**TG 14:0_18:2_20:5**

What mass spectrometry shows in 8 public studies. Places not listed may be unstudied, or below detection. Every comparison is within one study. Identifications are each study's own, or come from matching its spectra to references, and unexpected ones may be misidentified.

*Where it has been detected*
bone (Homo sapiens)  1 study
blood (Homo sapiens)  1 study
kidney (Mus musculus)  1 study
skeletal muscle (Mus musculus)  1 study
testis (Mus musculus)  1 study
white adipose tissue (Mus musculus)  1 study
retina (Mus musculus)  1 study
lung airways (Mus musculus)  1 study
inguinal adipose tissue (Mus musculus)  1 study
perigonadal adipose tissue (Mus musculus)  1 study
liver (Mus musculus)  1 study
liver tumor (Mus musculus)  1 study
blood plasma (Rattus norvegicus)  1 study

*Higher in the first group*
ozone vs filtered air, saline-sensitized — microdissected lung airways of adult male BALB/c mice — 1.8-fold (n=8)

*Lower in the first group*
after meal vs before meal, high-fat diet — blood plasma of rats fed a high-fat diet — 2-fold (n=10)
high-fat diet vs low-fat control diet, before meal — blood plasma of rats fed a high-fat diet vs blood plasma of rats fed a low-fat control diet — 3.3-fold (n=10)
high-fat diet vs low-fat control diet, after meal — blood plasma of rats fed a high-fat diet vs blood plasma of rats fed a low-fat control diet — 3.9-fold (n=10)
house dust mite sensitization vs saline, filtered air — microdissected lung airways of adult male BALB/c mice — 1.7-fold (n=8)